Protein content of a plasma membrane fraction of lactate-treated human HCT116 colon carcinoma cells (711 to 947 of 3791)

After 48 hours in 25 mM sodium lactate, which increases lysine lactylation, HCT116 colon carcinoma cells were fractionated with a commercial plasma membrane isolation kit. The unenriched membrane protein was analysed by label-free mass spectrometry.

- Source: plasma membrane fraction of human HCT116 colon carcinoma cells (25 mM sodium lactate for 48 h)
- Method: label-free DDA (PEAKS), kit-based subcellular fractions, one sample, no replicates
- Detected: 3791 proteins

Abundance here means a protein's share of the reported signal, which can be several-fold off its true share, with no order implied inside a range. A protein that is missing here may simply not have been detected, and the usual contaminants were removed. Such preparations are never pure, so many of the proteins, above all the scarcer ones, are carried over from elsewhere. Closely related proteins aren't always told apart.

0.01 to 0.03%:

| symbol | description | known location |
| --- | --- | --- |
| ABCC4 | ATP-binding cassette sub-family C member 4 | basolateral cell membrane and apical cell membrane |
| ABHD10 | Palmitoyl-protein thioesterase ABHD10, mitochondrial | mitochondrion |
| ACSL4 | Long-chain-fatty-acid--CoA ligase 4 | mitochondrion and peroxisome |
| ACTR1A | Alpha-centractin | cytoplasm and cytoskeleton |
| ACTR2 | Actin-related protein 2 | cytoplasm and cytoskeleton |
| ADAM9 | Disintegrin and metalloproteinase domain-containing protein 9 | cell membrane and secreted |
| ADH5 | Alcohol dehydrogenase class-3 | cytoplasm |
| AFDN | Afadin | cell junction and adherens junction |
| AIFM1 | Apoptosis-inducing factor 1, mitochondrial | mitochondrion and cytoplasm |
| ALDH18A1 | Delta-1-pyrroline-5-carboxylate synthase | mitochondrion |
| ANP32A | Acidic leucine-rich nuclear phosphoprotein 32 family member A | nucleus and cytoplasm |
| AP2A2 | AP-2 complex subunit alpha-2 | cell membrane and membrane |
| API5 | Apoptosis inhibitor 5 | nucleus and cytoplasm |
| ARPC1B | Actin-related protein 2/3 complex subunit 1B | cytoplasm and cytoskeleton |
| ARPC2 | Actin-related protein 2/3 complex subunit 2 | cytoplasm and cytoskeleton |
| ARVCF | Splicing regulator ARVCF | cell junction and adherens junction |
| ASAH1 | Acid ceramidase | lysosome and secreted |
| ATL3 | Atlastin-3 | endoplasmic reticulum |
| ATP5MF | ATP synthase F(0) complex subunit f, mitochondrial | mitochondrion |
| ATP6V0C | V-type proton ATPase 16 kDa proteolipid subunit c | cytoplasmic vesicle and clathrin-coated vesicle membrane |
| ATP6V1G1 | V-type proton ATPase subunit G 1 | apical cell membrane |
| BAG2 | BAG family molecular chaperone regulator 2 |  |
| BAIAP2L1 | BAR/IMD domain-containing adapter protein 2-like 1 | cytoplasm and cytoskeleton |
| BLMH | Bleomycin hydrolase | cytoplasm and cytoplasmic granule |
| BZW1 | eIF5-mimic protein 2 |  |
| CASK | Peripheral plasma membrane protein CASK | nucleus and cytoplasm |
| CCDC22 | Coiled-coil domain-containing protein 22 | endosome and cytoplasm |
| CD46 | Membrane cofactor protein | cytoplasmic vesicle and secretory vesicle |
| CD47 | Leukocyte surface antigen CD47 | cell membrane |
| CD99 | CD99 antigen | membrane |
| CERS2 | Ceramide synthase 2 | endoplasmic reticulum |
| CFL2 | Cofilin-2 | nucleus and cytoplasm |
| CLPTM1 | Putative lipid scramblase CLPTM1 | membrane |
| COPE | Coatomer subunit epsilon | cytoplasm and Golgi |
| COPG1 | Coatomer subunit gamma-1 | cytoplasm and Golgi |
| COX6A1 | Cytochrome c oxidase subunit 6A1, mitochondrial | mitochondrion |
| COX7A2 | Cytochrome c oxidase subunit 7A2, mitochondrial | mitochondrion |
| CPD | Carboxypeptidase D | cell membrane |
| CPT1A | Carnitine O-palmitoyltransferase 1, liver isoform | mitochondrion |
| CSTB | Cystatin-B | cytoplasm and nucleus |
| CTSA | Lysosomal protective protein | lysosome |
| CTSC | Dipeptidyl peptidase 1 | lysosome |
| CTSZ | Cathepsin Z | lysosome |
| CYCS | Cytochrome c | mitochondrion |
| CYP51A1 | Lanosterol 14-alpha demethylase | endoplasmic reticulum and microsome membrane |
| CYRIB | CYFIP-related Rac1 interactor B | membrane and mitochondrion |
| DBI | Acyl-CoA-binding protein | endoplasmic reticulum and Golgi |
| DDAH2 | Putative hydrolase DDAH2 | cytoplasm and mitochondrion |
| DDR1 | Epithelial discoidin domain-containing receptor 1 | cell membrane and secreted |
| DDX39B | Spliceosome RNA helicase DDX39B | nucleus and cytoplasm |
| DDX6 | Probable ATP-dependent RNA helicase DDX6 | cytoplasm and p-body |
| DECR1 | 2,4-dienoyl-CoA reductase [(3E)-enoyl-CoA-producing], mitochondrial | mitochondrion |
| DHX15 | ATP-dependent RNA helicase DHX15 | nucleus and nucleolus |
| DNAJB1 | DnaJ homolog subfamily B member 1 | cytoplasm and nucleus |
| DNM2 | Dynamin-2 | cytoplasm and cytoskeleton |
| DSTN | Destrin |  |
| EBP | 3-beta-hydroxysteroid-Delta(8),Delta(7)-isomerase | endoplasmic reticulum and nucleus |
| ECH1 | Delta(3,5)-Delta(2,4)-dienoyl-CoA isomerase, mitochondrial | mitochondrion and peroxisome |
| EHD1 | EH domain-containing protein 1 | recycling endosome membrane and early endosome membrane |
| EIF3C | Eukaryotic translation initiation factor 3 subunit C | cytoplasm |
| EIF3D | Eukaryotic translation initiation factor 3 subunit D | cytoplasm |
| EIF3E | Eukaryotic translation initiation factor 3 subunit E | cytoplasm and nucleus |
| EIF3F | Eukaryotic translation initiation factor 3 subunit F | cytoplasm |
| EIF3H | Eukaryotic translation initiation factor 3 subunit H | cytoplasm |
| EIF4B | Eukaryotic translation initiation factor 4B |  |
| EIF4H | Eukaryotic translation initiation factor 4H | cytoplasm and perinuclear region |
| EIF6 | Eukaryotic translation initiation factor 6 | cytoplasm and nucleus |
| ENAH | Protein enabled homolog | cytoplasm and cytoskeleton |
| ENPP4 | Bis(5'-adenosyl)-triphosphatase ENPP4 | cell membrane |
| EPHB2 | Ephrin type-B receptor 2 | cell membrane and cell projection |
| EPRS1 | Bifunctional glutamate/proline--tRNA ligase | cytoplasm and cytosol |
| ESD | S-formylglutathione hydrolase | cytoplasm and cytoplasmic vesicle |
| ESPN | Espin | cytoplasm and cytoskeleton |
| ESYT2 | Extended synaptotagmin-2 | cell membrane and endoplasmic reticulum |
| FAM120A | Constitutive coactivator of PPAR-gamma-like protein 1 | cytoplasm and cell membrane |
| FARSA | Phenylalanine--tRNA ligase alpha subunit | cytoplasm |
| FARSB | Phenylalanine--tRNA ligase beta subunit | cytoplasm |
| FAU | Ubiquitin-like FUBI-ribosomal protein eS30 fusion protein | cytoplasm and nucleus |
| FBXO2 | F-box only protein 2 | cytoplasm and microsome membrane |
| FLOT1 | Flotillin-1 | cell membrane and endosome |
| GARS1 | Glycine--tRNA ligase | cytoplasm and cell projection |
| GLIPR2 | Golgi-associated plant pathogenesis-related protein 1 | Golgi |
| GLO1 | Lactoylglutathione lyase |  |
| GNG10 | Guanine nucleotide-binding protein G(I)/G(S)/G(O) subunit gamma-10 | cell membrane |
| GOLM1 | Golgi membrane protein 1 | Golgi |
| H1-4 | Histone H1.4 | nucleus and chromosome |
| H2BC11 | Histone H2B type 1-J | nucleus and chromosome |
| H2BC17 | Histone H2B type 1-O | nucleus and chromosome |
| H2BC21 | Histone H2B type 2-E | nucleus and chromosome |
| H2BC26 | Histone H2B type 3-B | nucleus and chromosome |
| H2BC3 | Histone H2B type 1-B | nucleus and chromosome |
| H3-7 | Histone H3-7 | nucleus and chromosome |
| HADHB | Trifunctional enzyme subunit beta, mitochondrial | mitochondrion and endoplasmic reticulum |
| HMGB2 | High mobility group protein B2 | nucleus and chromosome |
| HMOX2 | Heme oxygenase 2 | microsome membrane and endoplasmic reticulum |
| HP1BP3 | Heterochromatin protein 1-binding protein 3 | nucleus and chromosome |
| HSPG2 | Basement membrane-specific heparan sulfate proteoglycan core protein | secreted and extracellular space |
| HSPH1 | Heat shock protein 105 kDa | cytoplasm |
| IDH1 | Isocitrate dehydrogenase [NADP] cytoplasmic | cytoplasm and cytosol |
| IGF2BP2 | Insulin-like growth factor 2 mRNA-binding protein 2 | nucleus and cytoplasm |
| IGF2BP3 | Insulin-like growth factor 2 mRNA-binding protein 3 | nucleus and cytoplasm |
| ILVBL | 2-hydroxyacyl-CoA lyase 2 | endoplasmic reticulum |
| ITPR3 | Inositol 1,4,5-trisphosphate-gated calcium channel ITPR3 | endoplasmic reticulum and cytoplasmic vesicle |
| KDELR1 | ER lumen protein-retaining receptor 1 | Golgi and cytoplasmic vesicle |
| LAD1 | Ladinin-1 | secreted and extracellular space |
| LAMTOR2 | Ragulator complex protein LAMTOR2 | late endosome membrane and lysosome |
| LAMTOR3 | Ragulator complex protein LAMTOR3 | late endosome membrane |
| LONP1 | Lon protease homolog, mitochondrial | mitochondrion |
| LTA4H | Leukotriene A-4 hydrolase | cytoplasm |
| LY6E | Lymphocyte antigen 6E | cell membrane |
| MAGEB2 | Melanoma-associated antigen B2 |  |
| MBOAT7 | Membrane-bound acylglycerophosphatidylinositol O-acyltransferase MBOAT7 | endoplasmic reticulum |
| MCFD2 | Multiple coagulation factor deficiency protein 2 | endoplasmic reticulum and Golgi |
| MELTF | Melanotransferrin | cell membrane |
| MGST1 | Microsomal glutathione S-transferase 1 | endoplasmic reticulum and mitochondrion |
| MLEC | Malectin | endoplasmic reticulum |
| MOGS | Mannosyl-oligosaccharide glucosidase | endoplasmic reticulum |
| MPZL1 | Myelin protein zero-like protein 1 | membrane |
| MT-CO1 | Cytochrome c oxidase subunit 1 | mitochondrion |
| MTHFD1 | C-1-tetrahydrofolate synthase, cytoplasmic | cytoplasm |
| MYL12B | Myosin regulatory light chain 12B |  |
| NASP | Nuclear autoantigenic sperm protein | cytoplasm and nucleus |
| NCLN | BOS complex subunit NCLN | endoplasmic reticulum |
| NCSTN | Nicastrin | membrane and cytoplasmic vesicle membrane |
| NECTIN2 | Nectin-2 | cell membrane |
| NHERF2 | Na(+)/H(+) exchange regulatory cofactor NHE-RF2 | endomembrane system and nucleus |
| NQO1 | NAD(P)H dehydrogenase [quinone] 1 | cytoplasm and cytosol |
| NSDHL | Sterol-4-alpha-carboxylate 3-dehydrogenase, decarboxylating | endoplasmic reticulum and lipid droplet |
| NTSR1 | Neurotensin receptor type 1 | cell membrane and membrane raft |
| NUCB2 | Nucleobindin-2 | Golgi and membrane |
| PABPC4 | Polyadenylate-binding protein 4 | cytoplasm |
| PAFAH1B2 | Platelet-activating factor acetylhydrolase IB subunit alpha2 | cytoplasm |
| PALLD | Palladin | cytoplasm and cytoskeleton |
| PDCD6 | Programmed cell death protein 6 | endoplasmic reticulum and cytoplasmic vesicle |
| PDLIM7 | PDZ and LIM domain protein 7 | cytoplasm and cytoskeleton |
| PEX14 | Peroxisomal membrane protein PEX14 | peroxisome |
| PHLDA1 | Pleckstrin homology-like domain family A member 1 | cytoplasm and cytoplasmic vesicle |
| PI4K2A | Phosphatidylinositol 4-kinase type 2-alpha | Golgi and membrane raft |
| PICALM | Phosphatidylinositol-binding clathrin assembly protein | cell membrane and membrane |
| PLCD3 | 1-phosphatidylinositol 4,5-bisphosphate phosphodiesterase delta-3 | membrane and cytoplasm |
| PLPP2 | Phospholipid phosphatase 2 | membrane and cell membrane |
| PLS1 | Plastin-1 | cytoplasm and cell projection |
| PPP1CA | Serine/threonine-protein phosphatase PP1-alpha catalytic subunit | cytoplasm and nucleus |
| PPP1CB | Serine/threonine-protein phosphatase PP1-beta catalytic subunit | cytoplasm and nucleus |
| PRCP | Lysosomal Pro-X carboxypeptidase | lysosome |
| PRKAR1A | cAMP-dependent protein kinase type I-alpha regulatory subunit | cell membrane |
| PRMT1 | Protein arginine N-methyltransferase 1 | nucleus and nucleoplasm |
| PRNP | Major prion protein | cell membrane and Golgi |
| PRPF19 | Pre-mRNA-processing factor 19 | nucleus and nucleoplasm |
| PRPF8 | Pre-mRNA-processing-splicing factor 8 | nucleus |
| PSMA2 | Proteasome subunit alpha type-2 | cytoplasm and nucleus |
| PSMA4 | Proteasome subunit alpha type-4 | cytoplasm and nucleus |
| PSMA6 | Proteasome subunit alpha type-6 | cytoplasm and nucleus |
| PSMB1 | Proteasome subunit beta type-1 | cytoplasm and nucleus |
| PSMC1 | 26S proteasome regulatory subunit 4 | cytoplasm and nucleus |
| PSMC2 | 26S proteasome regulatory subunit 7 | cytoplasm |
| PSMC3 | 26S proteasome regulatory subunit 6A | cytoplasm and nucleus |
| PSMC4 | 26S proteasome regulatory subunit 6B | cytoplasm and nucleus |
| PSMC6 | 26S proteasome regulatory subunit 10B | cytoplasm and nucleus |
| PSMD1 | 26S proteasome non-ATPase regulatory subunit 1 |  |
| PSMD3 | 26S proteasome non-ATPase regulatory subunit 3 |  |
| PSPC1 | Paraspeckle component 1 | nucleus and nucleolus |
| PTK2 | Focal adhesion kinase 1 | cell junction and focal adhesion |
| PTPRA | Receptor-type tyrosine-protein phosphatase alpha | cell membrane and cell junction |
| PTRH2 | Peptidyl-tRNA hydrolase 2, mitochondrial | mitochondrion |
| PUF60 | Poly(U)-binding-splicing factor PUF60 | nucleus |
| PVR | Poliovirus receptor | cell membrane and secreted |
| RAB13 | Ras-related protein Rab-13 | cell membrane and cytoplasmic vesicle membrane |
| RAB1A | Ras-related protein Rab-1A | Golgi and endoplasmic reticulum |
| RAB1B | Ras-related protein Rab-1B | cytoplasm and membrane |
| RAB21 | Ras-related protein Rab-21 | endoplasmic reticulum and Golgi |
| RAB35 | Ras-related protein Rab-35 | cell membrane and membrane |
| RALB | Ras-related protein Ral-B | cell membrane and midbody |
| RANGAP1 | Ran GTPase-activating protein 1 | cytoplasm and nucleus |
| RAP2B | Ras-related protein Rap-2b | recycling endosome membrane |
| RBM14 | RNA-binding protein 14 | nucleus and nucleolus |
| RBMX | RNA-binding motif protein, X chromosome | nucleus |
| RCC2 | Protein RCC2 | nucleus and nucleolus |
| RFC4 | Replication factor C subunit 4 | nucleus |
| RPA1 | Replication protein A 70 kDa DNA-binding subunit | nucleus and pml body |
| RPL34 | Large ribosomal subunit protein eL34 | cytoplasm and cytosol |
| RPL35A | Large ribosomal subunit protein eL33 | cytoplasm |
| RPL36AL | Ribosomal protein eL42-like | cytoplasm |
| RPL39 | Large ribosomal subunit protein eL39 | cytoplasm |
| RPS21 | Small ribosomal subunit protein eS21 | cytoplasm and cytosol |
| RPS28 | Small ribosomal subunit protein eS28 | cytoplasm and cytosol |
| RTCB | RNA-splicing ligase RtcB homolog | nucleus and cytoplasm |
| RTRAF | RNA transcription, translation and transport factor protein | nucleus and cytoplasm |
| SCAMP3 | Secretory carrier-associated membrane protein 3 | membrane |
| SCFD1 | Sec1 family domain-containing protein 1 | cytoplasm and endoplasmic reticulum |
| SCPEP1 | Retinoid-inducible serine carboxypeptidase | secreted |
| SDF4 | 45 kDa calcium-binding protein | Golgi and cytoplasm |
| SEPTIN10 | Septin-10 | cytoplasm and cytoskeleton |
| SF1 | Splicing factor 1 | nucleus |
| SF3B2 | Splicing factor 3B subunit 2 | nucleus |
| SF3B3 | Splicing factor 3B subunit 3 | nucleus |
| SLC25A1 | Tricarboxylate transport protein, mitochondrial | mitochondrion |
| SLC25A11 | Mitochondrial 2-oxoglutarate/malate carrier protein | mitochondrion |
| SLC39A10 | Zinc transporter ZIP10 | cell membrane and apical cell membrane |
| SLC44A1 | Choline transporter-like protein 1 | cell membrane and mitochondrion |
| SNRNP200 | U5 small nuclear ribonucleoprotein 200 kDa helicase | nucleus |
| SNRPD2 | Small nuclear ribonucleoprotein Sm D2 | cytoplasm and cytosol |
| SNRPD3 | Small nuclear ribonucleoprotein Sm D3 | cytoplasm and cytosol |
| SNX9 | Sorting nexin-9 | cytoplasmic vesicle membrane and cell membrane |
| SORD | Sorbitol dehydrogenase | mitochondrion and cell projection |
| SPTLC1 | Serine palmitoyltransferase 1 | endoplasmic reticulum |
| SQSTM1 | Sequestosome-1 | cytoplasmic vesicle and autophagosome |
| SRI | Sorcin | cytoplasm and sarcoplasmic reticulum membrane |
| SRP72 | Signal recognition particle subunit SRP72 | cytoplasm and endoplasmic reticulum |
| SRP9 | Signal recognition particle 9 kDa protein | cytoplasm |
| SRPRB | Signal recognition particle receptor subunit beta | endoplasmic reticulum |
| STK39 | STE20/SPS1-related proline-alanine-rich protein kinase | cytoplasm and nucleus |
| STRAP | Serine-threonine kinase receptor-associated protein | cytoplasm and nucleus |
| STX7 | Syntaxin-7 | early endosome membrane |
| SUB1 | Activated RNA polymerase II transcriptional coactivator p15 | nucleus |
| TAF15 | TATA-binding protein-associated factor 2N | nucleus and cytoplasm |
| TARDBP | TAR DNA-binding protein 43 | nucleus and cytoplasm |
| TARS1 | Threonine--tRNA ligase 1, cytoplasmic | cytoplasm |
| TFG | Protein TFG | endoplasmic reticulum |
| TM9SF3 | Transmembrane 9 superfamily member 3 | membrane |
| TM9SF4 | Transmembrane 9 superfamily member 4 | membrane and Golgi |
| TMED4 | Transmembrane emp24 domain-containing protein 4 | endoplasmic reticulum |
| TMEM33 | Transmembrane protein 33 | endoplasmic reticulum and melanosome |
| TMPO | Lamina-associated polypeptide 2, isoform alpha | nucleus and chromosome |
| TMX1 | Thioredoxin-related transmembrane protein 1 | endoplasmic reticulum and mitochondrion |
| TOMM20 | Mitochondrial import receptor subunit TOM20 homolog | mitochondrion |
| TUBB3 | Tubulin beta-3 chain | cytoplasm and cytoskeleton |
| UBA52 | Ubiquitin-ribosomal protein eL40 fusion protein | cytoplasm and nucleus |
| UQCRB | Cytochrome b-c1 complex subunit 7 | mitochondrion |
| UQCRFS1 | Cytochrome b-c1 complex subunit Rieske, mitochondrial | mitochondrion |
| USO1 | General vesicular transport factor p115 | cytoplasm and cytosol |
| VANGL1 | Vang-like protein 1 | cell membrane |
| VPS35 | Vacuolar protein sorting-associated protein 35 | cytoplasm and membrane |
| YARS1 | Tyrosine--tRNA ligase, cytoplasmic | cytoplasm and nucleus |
| YBX3 | Y-box-binding protein 3 | cytoplasm and nucleus |
| YTHDF2 | YTH domain-containing family protein 2 | cytoplasm and cytosol |
| ZYX | Zyxin | cytoplasm and cytoskeleton |